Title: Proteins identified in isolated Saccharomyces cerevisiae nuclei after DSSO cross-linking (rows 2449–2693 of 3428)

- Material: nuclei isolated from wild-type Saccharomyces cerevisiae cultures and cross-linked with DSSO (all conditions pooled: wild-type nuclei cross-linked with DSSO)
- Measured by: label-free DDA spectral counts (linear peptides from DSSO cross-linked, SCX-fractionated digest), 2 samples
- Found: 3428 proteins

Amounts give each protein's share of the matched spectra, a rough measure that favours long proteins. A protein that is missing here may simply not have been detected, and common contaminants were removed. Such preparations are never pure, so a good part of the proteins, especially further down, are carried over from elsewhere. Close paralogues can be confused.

rank,gene,protein,amount (ppm),detected in,annotated in
2449,LPL1,Lipid droplet phospholipase 1,74,2/2,lipid droplet and membrane
2450,CKS1,Cyclin-dependent kinases regulatory subunit,74,2/2,
2451,GIS1,Transcriptional activator/repressor GIS1,74,2/2,nucleus
2452,TY1A-NL1,Transposon Ty1-NL1 Gag polyprotein,74,1/2,cytoplasm
2453,IRE1,Serine/threonine-protein kinase/endoribonuclease IRE1,74,2/2,endoplasmic reticulum
2454,CEX1,Cytoplasmic export protein 1,74,2/2,cytoplasm
2455,RBS1,RNA-binding suppressor of PAS kinase protein 1,73,2/2,cytoplasm
2456,SLP1,Uncharacterized protein SLP1,73,2/2,endoplasmic reticulum
2457,SPC105,Outer kinetochore KNL1 complex subunit SPC105,73,2/2,nucleus and chromosome
2458,VPS3,Vacuolar protein sorting-associated protein 3,73,2/2,cytoplasm
2459,PKH3,Serine/threonine-protein kinase PKH3,73,2/2,
2460,APL4,AP-1 complex subunit gamma-1,73,2/2,cytoplasm and Golgi
2461,SCW4,Probable family 17 glucosidase SCW4,73,2/2,secreted and cell wall
2462,RAD2,DNA repair protein RAD2,73,2/2,nucleus
2463,YIP5,Protein YIP5,72,2/2,membrane
2464,SEC20,Protein transport protein SEC20,72,2/2,endoplasmic reticulum
2465,KIN3,Serine/threonine-protein kinase KIN3,72,2/2,
2466,SBE22,Protein SBE22,72,2/2,cytoplasm and Golgi
2467,SMF1,Manganese transporter SMF1,72,2/2,cell membrane
2468,FMP40,"Protein adenylyltransferase SelO, mitochondrial",72,2/2,mitochondrion
2469,BOI1,BEM1-interacting protein 1,72,2/2,bud and bud neck
2470,IFH1,Protein IFH1,72,2/2,nucleus
2471,SAP4,SIT4-associating protein SAP4,72,2/2,
2472,DMA1,E3 ubiquitin-protein ligase DMA1,72,2/2,cytoplasm
2473,HYR1,Glutathione peroxidase-like peroxiredoxin HYR1,72,2/2,cytoplasm and mitochondrion
2474,MTR2,mRNA transport regulator MTR2,72,2/2,nucleus
2475,SLY1,Protein SLY1,72,2/2,cytoplasm and membrane
2476,MAG1,DNA-3-methyladenine glycosylase,72,2/2,nucleus
2477,BUB1,Spindle assembly checkpoint serine/threonine-protein kinase BUB1,72,2/2,nucleus and chromosome
2478,YDR415C,Probable aminopeptidase YDR415C,72,2/2,
2479,AHC1,Protein AHC1,72,2/2,cytoplasm and nucleus
2480,NBP2,NAP1-binding protein 2,72,2/2,cytoplasm
2481,RUD3,GRIP domain-containing protein RUD3,72,2/2,Golgi
2482,PAP1,Poly(A) polymerase,72,2/2,nucleus
2483,TOF2,Topoisomerase 1-associated factor 2,72,2/2,nucleus
2484,PSE1,Importin subunit beta-3,72,2/2,cytoplasm and nucleus
2485,GOS1,Golgi SNAP receptor complex member 1,72,2/2,Golgi
2486,UBP15,Ubiquitin carboxyl-terminal hydrolase 15,72,2/2,cytoplasm and cytosol
2487,TAT2,Tryptophan permease,72,2/2,membrane
2488,MRPS12,Small ribosomal subunit protein uS12m,72,2/2,mitochondrion
2489,GON7,EKC/KEOPS complex subunit GON7,72,2/2,nucleus and chromosome
2490,BCS1,Mitochondrial chaperone BCS1,72,2/2,mitochondrion
2491,SIT1,Siderophore iron transporter 1,72,2/2,endosome membrane
2492,CSE4,Histone H3-like centromeric protein CSE4,71,2/2,nucleus and chromosome
2493,BNR1,BNI1-related protein 1,71,2/2,
2494,KAP95,Importin subunit beta-1,71,2/2,cytoplasm and nucleus
2495,STP3,Zinc finger protein STP3,71,1/2,nucleus
2496,HSP12,12 kDa heat shock protein,71,1/2,
2497,SWI4,Regulatory protein SWI4,71,1/2,
2498,DGA1,Diacylglycerol O-acyltransferase 1,71,1/2,lipid droplet and endoplasmic reticulum
2499,SWM1,Anaphase-promoting complex subunit SWM1,71,2/2,
2500,YKL023W,Uncharacterized protein YKL023W,71,2/2,cytoplasm
2501,MRX12,MIOREX complex component 12,71,2/2,mitochondrion
2502,PMT5,Dolichyl-phosphate-mannose--protein mannosyltransferase 5,71,2/2,endoplasmic reticulum
2503,COG4,Conserved oligomeric Golgi complex subunit 4,70,2/2,Golgi
2504,MPM1,Mitochondrial peculiar membrane protein 1,70,2/2,mitochondrion
2505,COG8,Conserved oligomeric Golgi complex subunit 8,70,2/2,Golgi
2506,ARE2,Sterol O-acyltransferase 2,70,2/2,endoplasmic reticulum
2507,UPC2,Sterol uptake control protein 2,70,2/2,nucleus
2508,ERP3,Protein ERP3,70,2/2,endoplasmic reticulum
2509,VPS34,Phosphatidylinositol 3-kinase VPS34,70,2/2,Golgi and endosome membrane
2510,POL30,Proliferating cell nuclear antigen,70,2/2,nucleus
2511,EGH1,Ergosteryl-beta-glucosidase,70,2/2,cytoplasm and cytosol
2512,YOL057W,Probable dipeptidyl peptidase 3,70,2/2,cytoplasm
2513,CWP1,Cell wall protein CWP1,69,2/2,secreted and cell wall
2514,GZF3,Protein GZF3,69,2/2,nucleus
2515,ASE1,Anaphase spindle elongation protein,69,2/2,cytoplasm and cytoskeleton
2516,STB3,Protein STB3,69,2/2,cytoplasm
2517,PIN4,RNA-binding protein PIN4,69,2/2,cytoplasm
2518,DSS1,"Exoribonuclease II, mitochondrial",69,2/2,mitochondrion
2519,KAP120,Importin beta-like protein KAP120,69,2/2,cytoplasm and nucleus
2520,ERD1,Protein ERD1,69,2/2,endoplasmic reticulum
2521,ORC2,Origin recognition complex subunit 2,69,2/2,nucleus
2522,TRE1,Uncharacterized protein TRE1,69,2/2,cell membrane
2523,SPC3,Signal peptidase complex subunit 3,69,2/2,endoplasmic reticulum
2524,TIM21,Mitochondrial import inner membrane translocase subunit TIM21,69,2/2,mitochondrion
2525,FAB1,1-phosphatidylinositol 3-phosphate 5-kinase FAB1,69,2/2,vacuole and endosome membrane
2526,HRT1,RING-box protein HRT1,69,2/2,cytoplasm and nucleus
2527,GTT3,Glutathione transferase 3,69,2/2,nucleus
2528,URE2,Transcriptional regulator URE2,69,2/2,cytoplasm
2529,TSC11,Target of rapamycin complex 2 subunit TSC11,68,2/2,cell membrane and vacuole
2530,FAD1,Flavin adenine dinucleotide synthase,68,2/2,cytoplasm
2531,EBS1,Nonsense-mediated mRNA decay factor EBS1,68,2/2,nucleus and chromosome
2532,OST2,Dolichyl-diphosphooligosaccharide--protein glycosyltransferase subunit OST2,68,2/2,endoplasmic reticulum
2533,CPR7,Peptidyl-prolyl cis-trans isomerase CYP7,68,2/2,
2534,MRPL51,Large ribosomal subunit protein mL43,68,2/2,mitochondrion
2535,TDA3,Putative oxidoreductase TDA3,68,2/2,cytoplasm and late endosome
2536,SKN7,Transcription factor SKN7,68,2/2,nucleus
2537,AKR2,Probable palmitoyltransferase AKR2,68,2/2,membrane
2538,BRL1,Nucleus export protein BRL1,68,2/2,nucleus
2539,VHR1,Transcription factor VHR1,68,2/2,cytoplasm and nucleus
2540,SFP1,Transcription factor SFP1,68,2/2,cytoplasm and nucleus
2541,YJL055W,LOG family protein YJL055W,68,2/2,
2542,COG6,Conserved oligomeric Golgi complex subunit 6,68,2/2,Golgi
2543,RSM19,Small ribosomal subunit protein uS19m,68,2/2,mitochondrion
2544,THP2,THO complex subunit THP2,68,2/2,nucleus
2545,EDC3,Enhancer of mRNA-decapping protein 3,68,2/2,cytoplasm and p-body
2546,YVH1,Tyrosine-protein phosphatase YVH1,68,2/2,
2547,SIP5,Protein SIP5,68,2/2,cytoplasm
2548,CYC3,Holocytochrome-c synthase,68,2/2,mitochondrion
2549,MMS21,E3 SUMO-protein ligase MMS21,68,2/2,nucleus and cytoplasm
2550,GEA1,ARF guanine-nucleotide exchange factor 1,68,2/2,cytoplasm and cytosol
2551,AIM14,Probable metalloreductase AIM14,68,2/2,membrane
2552,DDR48,Stress protein DDR48,68,2/2,
2553,KTI12,Protein KTI12,68,2/2,cytoplasm and nucleus
2554,DAL81,Transcriptional activator protein DAL81,68,2/2,nucleus
2555,PUS2,tRNA pseudouridine(27/28) synthase,68,2/2,mitochondrion
2556,MCM16,Inner kinetochore subunit MCM16,68,2/2,nucleus and chromosome
2557,ITR1,Myo-inositol transporter 1,68,2/2,cell membrane
2558,JIP4,Uncharacterized protein JIP4,68,2/2,
2559,SPC24,Kinetochore protein SPC24,68,2/2,nucleus and chromosome
2560,PEP3,Vacuolar membrane protein PEP3,68,2/2,vacuole
2561,YBR096W,Probable thioesterase YBR096W,68,2/2,
2562,NPR2,Nitrogen permease regulator 2,68,2/2,vacuole
2563,YPR148C,Uncharacterized protein YPR148C,68,2/2,cytoplasm
2564,PNT1,"Pentamidine resistance factor, mitochondrial",68,2/2,mitochondrion
2565,BYE1,Transcription factor BYE1,68,2/2,nucleus
2566,VID28,GID complex subunit 5,67,2/2,nucleus and cytoplasm
2567,MSL5,Branchpoint-bridging protein,67,2/2,nucleus
2568,YCR087C-A,UPF0743 protein YCR087C-A,67,2/2,nucleus and nucleolus
2569,WAR1,Weak acid resistance protein 1,67,2/2,nucleus
2570,PTP3,Tyrosine-protein phosphatase 3,67,2/2,cytoplasm
2571,ORM1,Protein ORM1,67,2/2,endoplasmic reticulum
2572,MNN9,Mannan polymerase complexes subunit MNN9,67,2/2,endoplasmic reticulum and Golgi
2573,DSK2,Ubiquitin domain-containing protein DSK2,67,2/2,nucleus
2574,RSR1,Ras-related protein RSR1,67,2/2,cell membrane
2575,TPO3,Polyamine transporter 3,67,2/2,cell membrane
2576,STE13,Dipeptidyl aminopeptidase A,67,2/2,vacuole
2577,YOR342C,Uncharacterized protein YOR342C,66,2/2,cytoplasm and nucleus
2578,TEL1,Serine/threonine-protein kinase TEL1,66,2/2,nucleus and chromosome
2579,SLN1,Osmosensing histidine protein kinase SLN1,66,2/2,cell membrane
2580,PCL6,PHO85 cyclin-6,66,2/2,cytoplasm and nucleus
2581,MZM1,"Mitochondrial zinc maintenance protein 1, mitochondrial",66,2/2,mitochondrion
2582,YGL242C,Ankyrin repeat-containing protein YGL242C,66,2/2,
2583,HYM1,Protein HYM1,66,2/2,
2584,PBP4,Protein PBP4,66,2/2,cytoplasm and nucleus
2585,PRO1,Glutamate 5-kinase,66,2/2,cytoplasm
2586,CCW14,Covalently-linked cell wall protein 14,66,2/2,secreted and cell wall
2587,CCA1,"CCA tRNA nucleotidyltransferase, mitochondrial",66,2/2,mitochondrion and cytoplasm
2588,GPN3,GPN-loop GTPase 3,66,2/2,
2589,REG1,Resistance to glucose repression protein 1,66,2/2,nucleus
2590,HUL5,E3 ubiquitin-protein ligase HUL5,66,2/2,cytoplasm and cytosol
2591,RTC5,Restriction of telomere capping protein 5,66,2/2,cytoplasm
2592,AVL9,Late secretory pathway protein AVL9,65,2/2,cytoplasm
2593,SRF1,Regulator of phospholipase D SRF1,65,2/2,membrane
2594,MET30,F-box protein MET30,65,2/2,cytoplasm and nucleus
2595,MRX1,MIOREX complex component 1,65,2/2,mitochondrion
2596,SCC4,MAU2 chromatid cohesion factor homolog,65,2/2,nucleus
2597,TOH1,"Probable circularly permuted 1,3-beta-glucanase YJL171C",65,2/2,cell membrane
2598,STF1,"F(1)-ATPase inhibitor STF1, mitochondrial",65,2/2,mitochondrion
2599,NHA1,Na(+)/H(+) antiporter,65,2/2,cell membrane
2600,VPS62,Vacuolar protein sorting-associated protein 62,65,2/2,membrane
2601,URA8,CTP synthase 2,65,2/2,cytoplasm
2602,SAP190,SIT4-associating protein SAP190,64,2/2,cytoplasm
2603,GRX3,Monothiol glutaredoxin-3,64,2/2,
2604,RTT10,tRNA (34-2'-O)-methyltransferase regulator RTT10,64,2/2,cytoplasm and endosome
2605,SAP185,SIT4-associating protein SAP185,64,2/2,
2606,SAM35,Sorting assembly machinery 35 kDa subunit,64,2/2,mitochondrion
2607,COQ2,"4-hydroxybenzoate polyprenyltransferase, mitochondrial",64,2/2,mitochondrion
2608,PTK1,Serine/threonine-protein kinase PTK1/STK1,64,2/2,
2609,BAR1,Barrierpepsin,64,2/2,secreted
2610,YDL144C,Uncharacterized protein YDL144C,64,2/2,cytoplasm and nucleus
2611,RRG9,"Required for respiratory growth protein 9, mitochondrial",64,2/2,mitochondrion
2612,RIB2,Bifunctional protein RIB2,64,2/2,cytoplasm
2613,DRN1,CWF19-like protein DRN1,64,2/2,nucleus and cytoplasm
2614,MAM33,Mitochondrial acidic protein MAM33,64,2/2,mitochondrion
2615,NMD2,Nonsense-mediated mRNA decay protein 2,64,2/2,cytoplasm
2616,CAN1,Arginine permease CAN1,64,2/2,cell membrane and endosome membrane
2617,LRP1,Exosome complex protein LRP1,64,2/2,nucleus
2618,HSP26,Heat shock protein 26,64,2/2,
2619,EMC4,ER membrane protein complex subunit 4,64,2/2,endoplasmic reticulum
2620,GIM4,Prefoldin subunit 2,64,2/2,cytoplasm
2621,LAA1,AP-1 accessory protein LAA1,64,2/2,Golgi and cytoplasmic vesicle
2622,ITR2,Myo-inositol transporter 2,64,2/2,cell membrane
2623,MSP1,Outer mitochondrial transmembrane helix translocase,64,2/2,mitochondrion and peroxisome
2624,YPT10,GTP-binding protein YPT10,64,2/2,cell membrane and vesicle
2625,RPN14,26S proteasome regulatory subunit RPN14,64,2/2,cytoplasm and nucleus
2626,DOT1,"Histone-lysine N-methyltransferase, H3 lysine-79 specific",63,2/2,nucleus
2627,TNA1,High-affinity nicotinic acid transporter,63,2/2,membrane
2628,PEX5,Peroxisomal targeting signal receptor,62,2/2,cytoplasm and cytosol
2629,COX11,"Cytochrome c oxidase assembly protein COX11, mitochondrial",62,2/2,mitochondrion
2630,RPN13,26S proteasome regulatory subunit RPN13,62,2/2,cytoplasm and nucleus
2631,MDG1,Signal transduction protein MDG1,62,2/2,cell membrane
2632,HRD1,ERAD-associated E3 ubiquitin-protein ligase HRD1,62,2/2,endoplasmic reticulum
2633,SUA5,Threonylcarbamoyl-AMP synthase,62,2/2,cytoplasm and nucleus
2634,RLM1,Transcription factor RLM1,62,2/2,nucleus
2635,CEP3,Centromere DNA-binding protein complex CBF3 subunit B,62,2/2,nucleus and chromosome
2636,RFT1,Man(5)GlcNAc(2)-PP-dolichol translocation protein RFT1,62,2/2,endoplasmic reticulum
2637,ECM1,Shuttling pre-60S factor ECM1,62,2/2,nucleus and nucleolus
2638,SOV1,"Protein SOV1, mitochondrial",62,2/2,mitochondrion
2639,HIF1,HAT1-interacting factor 1,62,2/2,nucleus
2640,TOP3,DNA topoisomerase 3,62,2/2,
2641,IDP3,Isocitrate dehydrogenase [NADP],62,1/2,
2642,TBF1,Protein TBF1,61,2/2,nucleus and chromosome
2643,RLF2,Chromatin assembly factor 1 subunit A,61,2/2,nucleus
2644,RTG1,Retrograde regulation protein 1,61,2/2,nucleus
2645,CHL1,ATP-dependent DNA helicase CHL1,61,2/2,nucleus
2646,SEC31,Protein transport protein SEC31,61,2/2,cytoplasmic vesicle and copii-coated vesicle membrane
2647,MED2,Mediator of RNA polymerase II transcription subunit 2,61,2/2,nucleus
2648,CCS1,Superoxide dismutase 1 copper chaperone,61,2/2,cytoplasm and mitochondrion
2649,TRM44,tRNA (uracil-O(2)-)-methyltransferase,61,2/2,cytoplasm
2650,CDC34,Ubiquitin-conjugating enzyme E2-34 kDa,61,2/2,cytoplasm and nucleus
2651,HPA3,D-amino-acid N-acetyltransferase HPA3,61,2/2,cytoplasm and nucleus
2652,PAM17,"Presequence translocated-associated motor subunit PAM17, mitochondrial",61,2/2,mitochondrion
2653,HCH1,Hsp90 co-chaperone HCH1,61,2/2,cytoplasm and nucleus
2654,PFK26,6-phosphofructo-2-kinase 1,61,2/2,
2655,SCS2,Vesicle-associated membrane protein-associated protein SCS2,61,2/2,endoplasmic reticulum and nucleus
2656,TRS20,Trafficking protein particle complex subunit 20,60,2/2,Golgi and endoplasmic reticulum
2657,APL6,AP-3 complex subunit beta,60,2/2,Golgi and cytoplasmic vesicle
2658,APC4,Anaphase-promoting complex subunit 4,60,2/2,cytoplasm and nucleus
2659,PEA2,Protein PEA2,60,2/2,
2660,CHZ1,Histone H2A.Z-specific chaperone CHZ1,60,2/2,nucleus
2661,MSN1,Protein MSN1,60,2/2,nucleus
2662,YJR056C,Uncharacterized protein YJR056C,60,2/2,
2663,YCR043C,Uncharacterized protein YCR043C,60,2/2,
2664,POP2,Poly(A) ribonuclease POP2,60,2/2,cytoplasm and nucleus
2665,HAM1,Inosine triphosphate pyrophosphatase,60,2/2,cytoplasm and nucleus
2666,TRM2,tRNA (uracil(54)-C(5))-methyltransferase,60,2/2,
2667,PUT3,Proline utilization trans-activator,60,2/2,nucleus
2668,VPS15,Serine/threonine-protein kinase VPS15,60,2/2,Golgi and endosome membrane
2669,CWC22,Pre-mRNA-splicing factor CWC22,60,2/2,cytoplasm and nucleus
2670,FCY2,Purine-cytosine permease FCY2,60,2/2,membrane
2671,GEP3,"Genetic interactor of prohibitins 3, mitochondrial",59,2/2,mitochondrion
2672,SWD1,COMPASS component SWD1,59,2/2,nucleus and chromosome
2673,ERG12,Mevalonate kinase,59,2/2,cytoplasm and cytosol
2674,PRP5,Pre-mRNA-processing ATP-dependent RNA helicase PRP5,59,2/2,nucleus
2675,PRP2,Pre-mRNA-splicing factor ATP-dependent RNA helicase-like protein PRP2,59,2/2,nucleus
2676,YOR385W,Uncharacterized protein YOR385W,59,2/2,cytoplasm
2677,HEM3,Porphobilinogen deaminase,59,1/2,
2678,ASF2,Anti-silencing protein 2,59,1/2,
2679,RPL29,Large ribosomal subunit protein eL29,59,2/2,cytoplasm
2680,MRPL33,Large ribosomal subunit protein uL30m,58,2/2,mitochondrion
2681,RGT1,Glucose transport transcription regulator RGT1,58,2/2,nucleus and cytoplasm
2682,MRP8,Uncharacterized protein MRP8,58,2/2,cytoplasm
2683,BRO1,Vacuolar-sorting protein BRO1,58,2/2,cytoplasm and endosome
2684,AIM32,Altered inheritance of mitochondria protein 32,58,2/2,
2685,NAM2,"Leucine--tRNA ligase, mitochondrial",58,2/2,mitochondrion
2686,YHL018W,Putative pterin-4-alpha-carbinolamine dehydratase,58,2/2,
2687,HAT1,Histone acetyltransferase type B catalytic subunit,58,2/2,cytoplasm and nucleus
2688,SMT3,Ubiquitin-like protein SMT3,58,2/2,
2689,GEP4,"Phosphatidylglycerophosphatase GEP4, mitochondrial",58,2/2,mitochondrion
2690,RPR2,Ribonuclease P protein subunit RPR2,58,2/2,nucleus
2691,TPS3,Trehalose synthase complex regulatory subunit TPS3,58,2/2,cytoplasm
2692,GLO2,"Hydroxyacylglutathione hydrolase, cytoplasmic isozyme",58,2/2,cytoplasm
2693,TPD3,Protein phosphatase PP2A regulatory subunit A,58,2/2,